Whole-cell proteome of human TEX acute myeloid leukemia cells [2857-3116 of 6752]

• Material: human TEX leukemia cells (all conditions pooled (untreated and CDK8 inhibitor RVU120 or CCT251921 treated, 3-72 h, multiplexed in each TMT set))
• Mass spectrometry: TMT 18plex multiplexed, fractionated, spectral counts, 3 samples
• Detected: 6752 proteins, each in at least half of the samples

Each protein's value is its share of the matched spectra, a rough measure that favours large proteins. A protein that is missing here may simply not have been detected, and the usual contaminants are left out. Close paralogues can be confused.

• C9orf78 – Splicing factor C9orf78 [Q9NZ63]; 95 ppm
• DNAJC21 – DnaJ homolog subfamily C member 21 [Q5F1R6]; 95 ppm
• SCAF11 – Protein SCAF11 [Q99590]; 95 ppm
• AARSD1 – Alanyl-tRNA editing protein Aarsd1 [Q9BTE6]; 95 ppm
• RSBN1L – Lysine-specific demethylase RSBN1L [Q6PCB5]; 95 ppm
• NTPCR – Cancer-related nucleoside-triphosphatase [Q9BSD7]; 95 ppm
• NSA2 – Ribosome biogenesis protein NSA2 homolog [O95478]; 95 ppm
• SMARCAL1 – SWI/SNF-related matrix-associated actin-dependent regulator of chromatin subfamily A-like protein 1 [Q9NZC9]; 95 ppm
• CEP250 – Centrosome-associated protein CEP250 [Q9BV73]; 95 ppm
• FNDC3B – Fibronectin type III domain-containing protein 3B [Q53EP0]; 95 ppm
• MICU1 – Calcium uptake protein 1, mitochondrial [Q9BPX6]; 93 ppm
• BLOC1S3 – Biogenesis of lysosome-related organelles complex 1 subunit 3 [Q6QNY0]; 93 ppm
• FAM120B – Constitutive coactivator of peroxisome proliferator-activated receptor gamma [Q96EK7]; 93 ppm
• UNK – RING finger protein unkempt homolog [Q9C0B0]; 93 ppm
• SMAP – Small acidic protein [O00193]; 93 ppm
• SCARB1 – Scavenger receptor class B member 1 [Q8WTV0]; 93 ppm
• EIF2D – Eukaryotic translation initiation factor 2D [P41214]; 93 ppm
• ELF1/ELF4 – ETS-related transcription factor Elf-1 [P32519]; 93 ppm
• SNAP29 – Synaptosomal-associated protein 29 [O95721]; 93 ppm
• ARMT1 – Damage-control phosphatase ARMT1 [Q9H993]; 93 ppm
• DENND4A – C-myc promoter-binding protein [Q7Z401]; 93 ppm
• TAF6 – Transcription initiation factor TFIID subunit 6 [P49848]; 93 ppm
• CTDSPL2 – CTD small phosphatase-like protein 2 [Q05D32]; 93 ppm
• GLB1/GLB1L – Beta-galactosidase [P16278]; 93 ppm
• AGAP2 – Arf-GAP with GTPase, ANK repeat and PH domain-containing protein 2 [Q99490]; 93 ppm
• FOXL2/FOXK1/FOXK2 – Forkhead box protein L2 [P58012]; 93 ppm
• MAP4K3/MAP4K5 – Mitogen-activated protein kinase kinase kinase kinase 3 [Q8IVH8]; 93 ppm
• TMEM43 – Transmembrane protein 43 [Q9BTV4]; 93 ppm
• PPFIBP1 – Liprin-beta-1 [Q86W92]; 93 ppm
• MAZ – Myc-associated zinc finger protein [P56270]; 93 ppm
• RRP8 – Ribosomal RNA-processing protein 8 [O43159]; 93 ppm
• CLP1 – Polyribonucleotide 5'-hydroxyl-kinase Clp1 [Q92989]; 93 ppm
• NAA16 – N-alpha-acetyltransferase 16, NatA auxiliary subunit [Q6N069]; 93 ppm
• TXNL4A – Thioredoxin-like protein 4A [P83876]; 93 ppm
• NKTR – NK-tumor recognition protein [P30414]; 93 ppm
• PGM2L1 – Glucose 1,6-bisphosphate synthase [Q6PCE3]; 93 ppm
• POLR3E – DNA-directed RNA polymerase III subunit RPC5 [Q9NVU0]; 93 ppm
• VTI1B – Vesicle transport through interaction with t-SNAREs homolog 1B [Q9UEU0]; 93 ppm
• COG2 – Conserved oligomeric Golgi complex subunit 2 [Q14746]; 93 ppm
• DRAP1 – Dr1-associated corepressor [Q14919]; 93 ppm
• KRR1 – KRR1 small subunit processome component homolog [Q13601]; 93 ppm
• COPS6 – COP9 signalosome complex subunit 6 [Q7L5N1]; 93 ppm
• GNPNAT1 – Glucosamine 6-phosphate N-acetyltransferase [Q96EK6]; 93 ppm
• ACSF3 – Malonate--CoA ligase ACSF3, mitochondrial [Q4G176]; 93 ppm
• POLR1E – DNA-directed RNA polymerase I subunit RPA49 [Q9GZS1]; 93 ppm
• MRPS35 – Small ribosomal subunit protein mS35 [P82673]; 93 ppm
• RFX1 – MHC class II regulatory factor RFX1 [P22670]; 93 ppm
• SIRT1 – NAD-dependent protein deacetylase sirtuin-1 [Q96EB6]; 93 ppm
• EPHX1 – Epoxide hydrolase 1 [P07099]; 93 ppm
• PPP1R18 – Phostensin [Q6NYC8]; 93 ppm
• CLEC11A – C-type lectin domain family 11 member A [Q9Y240]; 93 ppm
• ULK3 – Serine/threonine-protein kinase ULK3 [Q6PHR2]; 93 ppm
• DHX57 – Putative ATP-dependent RNA helicase DHX57 [Q6P158]; 93 ppm
• TMED5 – Transmembrane emp24 domain-containing protein 5 [Q9Y3A6]; 93 ppm
• TMEM87A – Transmembrane protein 87A [Q8NBN3]; 93 ppm
• PDLIM5 – PDZ and LIM domain protein 5 [Q96HC4]; 93 ppm
• SIRT6 – NAD-dependent protein deacylase sirtuin-6 [Q8N6T7]; 93 ppm
• REPS1 – RalBP1-associated Eps domain-containing protein 1 [Q96D71]; 93 ppm
• MED17 – Mediator of RNA polymerase II transcription subunit 17 [Q9NVC6]; 93 ppm
• BRPF1 – Peregrin [P55201]; 93 ppm
• H2AC21 – Histone H2A type 2-B [Q8IUE6]; 90 ppm
• FRG1 – Protein FRG1 [Q14331]; 90 ppm
• NIP7 – 60S ribosome subunit biogenesis protein NIP7 homolog [Q9Y221]; 90 ppm
• NELFE – Negative elongation factor E [P18615]; 90 ppm
• MRPL9 – Large ribosomal subunit protein bL9m [Q9BYD2]; 90 ppm
• AMPD1/AMPD3 – AMP deaminase 1 [P23109]; 90 ppm
• ZNF146 – Zinc finger protein OZF [Q15072]; 90 ppm
• HAUS3 – HAUS augmin-like complex subunit 3 [Q68CZ6]; 90 ppm
• FLOT1 – Flotillin-1 [O75955]; 90 ppm
• CETN2/CETN1 – Centrin-2 [P41208]; 90 ppm
• NUP43 – Nucleoporin Nup43 [Q8NFH3]; 90 ppm
• RAB1C/RAB1B – Putative Ras-related protein Rab-1C [Q92928]; 90 ppm
• HAUS5 – HAUS augmin-like complex subunit 5 [O94927]; 90 ppm
• CHEK1 – Serine/threonine-protein kinase Chk1 [O14757]; 90 ppm
• ETV6 – Transcription factor ETV6 [P41212]; 90 ppm
• LBR – Delta(14)-sterol reductase LBR [Q14739]; 90 ppm
• CTBP1 – C-terminal-binding protein 1 [Q13363]; 90 ppm
• TRIM4 – E3 ubiquitin-protein ligase TRIM4 [Q9C037]; 90 ppm
• LARS2 – Leucine--tRNA ligase, mitochondrial [Q15031]; 90 ppm
• MED16 – Mediator of RNA polymerase II transcription subunit 16 [Q9Y2X0]; 90 ppm
• STK24 – Serine/threonine-protein kinase 24 [Q9Y6E0]; 90 ppm
• RUSF1 – RUS family member 1 [Q96GQ5]; 90 ppm
• POLA2 – DNA polymerase alpha subunit B [Q14181]; 90 ppm
• MCM3AP – Germinal-center associated nuclear protein [O60318]; 90 ppm
• TRAPPC4 – Trafficking protein particle complex subunit 4 [Q9Y296]; 90 ppm
• FAM50A/FAM50B – Protein FAM50A [Q14320]; 90 ppm
• RRAGA – Ras-related GTP-binding protein A [Q7L523]; 90 ppm
• MRPL58 – Large ribosomal subunit protein mL62 [Q14197]; 90 ppm
• ERLEC1 – Endoplasmic reticulum lectin 1 [Q96DZ1]; 90 ppm
• TAF9 – Transcription initiation factor TFIID subunit 9 [Q16594]; 90 ppm
• ATP5F1D – ATP synthase F(1) complex subunit delta, mitochondrial [P30049]; 90 ppm
• KAT6A – Histone acetyltransferase KAT6A [Q92794]; 90 ppm
• UGDH – UDP-glucose 6-dehydrogenase [O60701]; 90 ppm
• ATAD1 – Outer mitochondrial transmembrane helix translocase [Q8NBU5]; 90 ppm
• SIGLEC12 – Sialic acid-binding Ig-like lectin 12 [Q96PQ1]; 90 ppm
• DOCK10 – Dedicator of cytokinesis protein 10 [Q96BY6]; 90 ppm
• BID – BH3-interacting domain death agonist [P55957]; 90 ppm
• EXOSC4 – Exosome complex component RRP41 [Q9NPD3]; 90 ppm
• GINS4 – DNA replication complex GINS protein SLD5 [Q9BRT9]; 90 ppm
• NUF2 – Kinetochore protein Nuf2 [Q9BZD4]; 90 ppm
• RRP7BP/RRP7A – Putative ribosomal RNA-processing protein 7 homolog B [Q9NSQ0]; 90 ppm
• DNAJA3 – DnaJ homolog subfamily A member 3, mitochondrial [Q96EY1]; 90 ppm
• TRIM26 – Tripartite motif-containing protein 26 [Q12899]; 90 ppm
• FLOT2 – Flotillin-2 [Q14254]; 90 ppm
• MAP2K1 – Dual specificity mitogen-activated protein kinase kinase 1 [Q02750]; 90 ppm
• ABHD16A – Phosphatidylserine lipase ABHD16A [O95870]; 90 ppm
• OSBPL9/OSBPL10 – Oxysterol-binding protein-related protein 9 [Q96SU4]; 90 ppm
• TAP2 – Antigen peptide transporter 2 [Q03519]; 90 ppm
• TOPBP1 – DNA topoisomerase 2-binding protein 1 [Q92547]; 90 ppm
• ACBD5/ACBD4 – Acyl-CoA-binding domain-containing protein 5 [Q5T8D3]; 90 ppm
• FASTKD2 – FAST kinase domain-containing protein 2, mitochondrial [Q9NYY8]; 90 ppm
• PSMB9 – Proteasome subunit beta type-9 [P28065]; 90 ppm
• MRPL3 – Large ribosomal subunit protein uL3m [P09001]; 90 ppm
• VPS52 – Vacuolar protein sorting-associated protein 52 homolog [Q8N1B4]; 90 ppm
• PREB – Guanine nucleotide-exchange factor SEC12 [Q9HCU5]; 90 ppm
• IMPA1 – Inositol monophosphatase 1 [P29218]; 90 ppm
• ALG2 – Alpha-1,3/1,6-mannosyltransferase ALG2 [Q9H553]; 90 ppm
• LRCH2/LRCH3 – Leucine-rich repeat and calponin homology domain-containing protein 2 [Q5VUJ6]; 90 ppm
• UBFD1 – Ubiquitin domain-containing protein UBFD1 [O14562]; 90 ppm
• TEX264 – Testis-expressed protein 264 [Q9Y6I9]; 90 ppm
• AKAP17A – A-kinase anchor protein 17A [Q02040]; 90 ppm
• CRK – Adapter molecule crk [P46108]; 90 ppm
• WDR48 – WD repeat-containing protein 48 [Q8TAF3]; 90 ppm
• PRSS57 – Serine protease 57 [Q6UWY2]; 90 ppm
• FAM111A – Serine protease FAM111A [Q96PZ2]; 90 ppm
• NAGA – Alpha-N-acetylgalactosaminidase [P17050]; 90 ppm
• VPS28 – Vacuolar protein sorting-associated protein 28 homolog [Q9UK41]; 90 ppm
• PRKCQ – Protein kinase C theta type [Q04759]; 88 ppm
• RETSAT – All-trans-retinol 13,14-reductase [Q6NUM9]; 88 ppm
• NIF3L1 – NIF3-like protein 1 [Q9GZT8]; 88 ppm
• ZNF629 – Zinc finger protein 629 [Q9UEG4]; 88 ppm
• CD63 – CD63 antigen [P08962]; 88 ppm
• TOMM20 – Mitochondrial import receptor subunit TOM20 homolog [Q15388]; 88 ppm
• FXN – Frataxin, mitochondrial [Q16595]; 88 ppm
• EIF4E2 – Eukaryotic translation initiation factor 4E type 2 [O60573]; 88 ppm
• DAPK3/DAPK2 – Death-associated protein kinase 3 [O43293]; 88 ppm
• TIMM8A – Mitochondrial import inner membrane translocase subunit Tim8 A [O60220]; 88 ppm
• VRK3 – Serine/threonine-protein kinase VRK3 [Q8IV63]; 88 ppm
• PHF14 – PHD finger protein 14 [O94880]; 88 ppm
• RMDN1 – Regulator of microtubule dynamics protein 1 [Q96DB5]; 88 ppm
• CD2AP – CD2-associated protein [Q9Y5K6]; 88 ppm
• MTIF2 – Translation initiation factor IF-2, mitochondrial [P46199]; 88 ppm
• RNF114 – E3 ubiquitin-protein ligase RNF114 [Q9Y508]; 88 ppm
• KAT8 – Histone acetyltransferase KAT8 [Q9H7Z6]; 88 ppm
• NDUFC2-KCTD14/NDUFC2 – NADH dehydrogenase [ubiquinone] 1 subunit C2, isoform 2 [E9PQ53]; 88 ppm
• MIER1 – Mesoderm induction early response protein 1 [Q8N108]; 88 ppm
• PTPN2 – Tyrosine-protein phosphatase non-receptor type 2 [P17706]; 88 ppm
• UBE2Z – Ubiquitin-conjugating enzyme E2 Z [Q9H832]; 88 ppm
• FIP1L1 – Pre-mRNA 3'-end-processing factor FIP1 [Q6UN15]; 88 ppm
• BPHL – Serine hydrolase BPHL [Q86WA6]; 88 ppm
• ATE1 – Arginyl-tRNA--protein transferase 1 [O95260]; 88 ppm
• DOHH – Deoxyhypusine hydroxylase [Q9BU89]; 88 ppm
• JAK3 – Tyrosine-protein kinase JAK3 [P52333]; 88 ppm
• ARL8A – ADP-ribosylation factor-like protein 8A [Q96BM9]; 88 ppm
• EXOSC7 – Exosome complex component RRP42 [Q15024]; 88 ppm
• MKLN1 – Muskelin [Q9UL63]; 88 ppm
• ISCA2 – Iron-sulfur cluster assembly 2 homolog, mitochondrial [Q86U28]; 88 ppm
• DBT – Lipoamide acyltransferase component of branched-chain alpha-keto acid dehydrogenase complex, mitochondrial [P11182]; 88 ppm
• TOR1B – Torsin-1B [O14657]; 88 ppm
• NCOA4 – Nuclear receptor coactivator 4 [Q13772]; 88 ppm
• LRRFIP2 – Leucine-rich repeat flightless-interacting protein 2 [Q9Y608]; 88 ppm
• MAP2K3/MAP2K6 – Dual specificity mitogen-activated protein kinase kinase 3 [P46734]; 88 ppm
• TIMM23/TIMM23B – Mitochondrial import inner membrane translocase subunit Tim23 [O14925]; 88 ppm
• FAM114A2 – Protein FAM114A2 [Q9NRY5]; 88 ppm
• DAGLB – Diacylglycerol lipase-beta [Q8NCG7]; 88 ppm
• SHC1/SHC2 – SHC-transforming protein 1 [P29353]; 88 ppm
• PRKCA – Protein kinase C alpha type [P17252]; 88 ppm
• TM9SF1 – Transmembrane 9 superfamily member 1 [O15321]; 88 ppm
• RALGAPA2 – Ral GTPase-activating protein subunit alpha-2 [Q2PPJ7]; 88 ppm
• TUBA1C – Tubulin alpha-1C chain [Q9BQE3]; 88 ppm
• CRLF3 – Cytokine receptor-like factor 3 [Q8IUI8]; 88 ppm
• SUDS3 – Sin3 histone deacetylase corepressor complex component SDS3 [Q9H7L9]; 88 ppm
• RAD18 – E3 ubiquitin-protein ligase RAD18 [Q9NS91]; 88 ppm
• UTP3 – Something about silencing protein 10 [Q9NQZ2]; 88 ppm
• TCEAL4/TCEAL2 – Transcription elongation factor A protein-like 4 [Q96EI5]; 88 ppm
• RAB27A – Ras-related protein Rab-27A [P51159]; 88 ppm
• SH3GLB1 – Endophilin-B1 [Q9Y371]; 88 ppm
• HIBADH – 3-hydroxyisobutyrate dehydrogenase, mitochondrial [P31937]; 88 ppm
• SIAE – Sialate O-acetylesterase [Q9HAT2]; 88 ppm
• CDC45 – Cell division control protein 45 homolog [O75419]; 88 ppm
• TONSL – Tonsoku-like protein [Q96HA7]; 88 ppm
• GK/GK3/GK2 – Glycerol kinase [P32189]; 88 ppm
• CHCHD4 – Mitochondrial intermembrane space import and assembly protein 40 [Q8N4Q1]; 88 ppm
• STX7 – Syntaxin-7 [O15400]; 88 ppm
• PXK – PX domain-containing protein kinase-like protein [Q7Z7A4]; 88 ppm
• RDH13 – Retinol dehydrogenase 13 [Q8NBN7]; 88 ppm
• BAG5 – BAG family molecular chaperone regulator 5 [Q9UL15]; 88 ppm
• B2M – Beta-2-microglobulin [P61769]; 88 ppm
• RBM3 – RNA-binding protein 3 [P98179]; 88 ppm
• CDK4 – Cyclin-dependent kinase 4 [P11802]; 88 ppm
• EXOSC3 – Exosome complex component RRP40 [Q9NQT5]; 85 ppm
• ANKRD17 – Ankyrin repeat domain-containing protein 17 [O75179]; 85 ppm
• AACS – Acetoacetyl-CoA synthetase [Q86V21]; 85 ppm
• QRSL1 – Glutamyl-tRNA(Gln) amidotransferase subunit A, mitochondrial [Q9H0R6]; 85 ppm
• IMPACT – Protein IMPACT [Q9P2X3]; 85 ppm
• USP13 – Ubiquitin carboxyl-terminal hydrolase 13 [Q92995]; 85 ppm
• UQCRQ – Cytochrome b-c1 complex subunit 8 [O14949]; 85 ppm
• REL – Proto-oncogene c-Rel [Q04864]; 85 ppm
• OCIAD1 – OCIA domain-containing protein 1 [Q9NX40]; 85 ppm
• GALE – UDP-glucose 4-epimerase [Q14376]; 85 ppm
• PLD4 – 5'-3' exonuclease PLD4 [Q96BZ4]; 85 ppm
• POLD2 – DNA polymerase delta subunit 2 [P49005]; 85 ppm
• RPS6KB1 – Ribosomal protein S6 kinase beta-1 [P23443]; 85 ppm
• RRM2 – Ribonucleoside-diphosphate reductase subunit M2 [P31350]; 85 ppm
• RNF123 – E3 ubiquitin-protein ligase RNF123 [Q5XPI4]; 85 ppm
• LGALS8 – Galectin-8 [O00214]; 85 ppm
• PAK1IP1 – p21-activated protein kinase-interacting protein 1 [Q9NWT1]; 85 ppm
• RTN4IP1 – NAD(P)H oxidoreductase RTN4IP1, mitochondrial [Q8WWV3]; 85 ppm
• RAB7B – Ras-related protein Rab-7b [Q96AH8]; 85 ppm
• PPIL1 – Peptidyl-prolyl cis-trans isomerase-like 1 [Q9Y3C6]; 85 ppm
• CCDC86 – Coiled-coil domain-containing protein 86 [Q9H6F5]; 85 ppm
• LCMT1 – Leucine carboxyl methyltransferase 1 [Q9UIC8]; 85 ppm
• RNF31 – E3 ubiquitin-protein ligase RNF31 [Q96EP0]; 85 ppm
• GZMB – Granzyme B [P10144]; 85 ppm
• GDAP2 – Ganglioside-induced differentiation-associated protein 2 [Q9NXN4]; 85 ppm
• UAP1 – UDP-N-acetylhexosamine pyrophosphorylase [Q16222]; 85 ppm
• PPCS – Phosphopantothenate--cysteine ligase [Q9HAB8]; 85 ppm
• SCML2 – Sex comb on midleg-like protein 2 [Q9UQR0]; 85 ppm
• CIRBP – Cold-inducible RNA-binding protein [Q14011]; 85 ppm
• SELENOO – Protein adenylyltransferase SelO, mitochondrial [Q9BVL4]; 85 ppm
• PRKD2 – Serine/threonine-protein kinase D2 [Q9BZL6]; 85 ppm
• ZNF687 – Zinc finger protein 687 [Q8N1G0]; 85 ppm
• GLT8D1 – Glycosyltransferase 8 domain-containing protein 1 [Q68CQ7]; 85 ppm
• RIOK1 – Serine/threonine-protein kinase RIO1 [Q9BRS2]; 85 ppm
• AGFG1 – Arf-GAP domain and FG repeat-containing protein 1 [P52594]; 85 ppm
• PLPBP – Pyridoxal phosphate homeostasis protein [O94903]; 85 ppm
• CC2D1B – Coiled-coil and C2 domain-containing protein 1B [Q5T0F9]; 85 ppm
• RPL35 – Large ribosomal subunit protein uL29 [P42766]; 85 ppm
• STAT2 – Signal transducer and activator of transcription 2 [P52630]; 85 ppm
• WASF2 – Actin-binding protein WASF2 [Q9Y6W5]; 85 ppm
• UBE3C – Ubiquitin-protein ligase E3C [Q15386]; 85 ppm
• CTSS – Cathepsin S [P25774]; 85 ppm
• CWC27 – Spliceosome-associated protein CWC27 homolog [Q6UX04]; 85 ppm
• ZFYVE26 – Zinc finger FYVE domain-containing protein 26 [Q68DK2]; 85 ppm
• PCYOX1L – Prenylcysteine oxidase 1-like [Q8NBM8]; 85 ppm
• STK38 – Serine/threonine-protein kinase 38 [Q15208]; 85 ppm
• PAIP1 – Polyadenylate-binding protein-interacting protein 1 [Q9H074]; 85 ppm
• SHOC2 – Leucine-rich repeat protein SHOC-2 [Q9UQ13]; 85 ppm
• CZIB – CXXC motif containing zinc binding protein [Q9NWV4]; 85 ppm
• IGFBP7 – Insulin-like growth factor-binding protein 7 [Q16270]; 85 ppm
• ZNF622 – Cytoplasmic 60S subunit biogenesis factor ZNF622 [Q969S3]; 85 ppm
• ALG5 – Dolichyl-phosphate beta-glucosyltransferase [Q9Y673]; 85 ppm
• ARAF – Serine/threonine-protein kinase A-Raf [P10398]; 85 ppm
• AVEN – Cell death regulator Aven [Q9NQS1]; 85 ppm
• MTCH2 – Mitochondrial carrier homolog 2 [Q9Y6C9]; 85 ppm
• ITM2B – Integral membrane protein 2B [Q9Y287]; 85 ppm
• KIF23 – Kinesin-like protein KIF23 [Q02241]; 85 ppm
• SREK1 – Splicing regulatory glutamine/lysine-rich protein 1 [Q8WXA9]; 85 ppm
• YTHDF3 – YTH domain-containing family protein 3 [Q7Z739]; 85 ppm
• RPF1 – Ribosome production factor 1 [Q9H9Y2]; 85 ppm
• SPRYD4 – SPRY domain-containing protein 4 [Q8WW59]; 85 ppm
• GABARAPL2 – Gamma-aminobutyric acid receptor-associated protein-like 2 [P60520]; 85 ppm
• CFAP298 – Cilia- and flagella-associated protein 298 [P57076]; 83 ppm
• PQBP1 – Polyglutamine-binding protein 1 [O60828]; 83 ppm
• GCSH – Glycine cleavage system H protein, mitochondrial [P23434]; 83 ppm
• PHF5A – PHD finger-like domain-containing protein 5A [Q7RTV0]; 83 ppm
• PLK1 – Serine/threonine-protein kinase PLK1 [P53350]; 83 ppm
• DCP2 – m7GpppN-mRNA hydrolase [Q8IU60]; 83 ppm
• DSP – Desmoplakin [P15924]; 83 ppm
• RPA3 – Replication protein A 14 kDa subunit [P35244]; 83 ppm